**C6SYS4 – Ribosomal protein S10 domain-containing protein, Glycine max**

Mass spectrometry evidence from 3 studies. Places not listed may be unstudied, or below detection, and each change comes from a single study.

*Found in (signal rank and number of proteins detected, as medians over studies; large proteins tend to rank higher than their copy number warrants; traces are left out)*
leaf; no. 1000 of 7200 (1 study)
seed; no. 1500 of 3500 (1 study)
alternative protein food; no. 2000 of 4300 (1 study)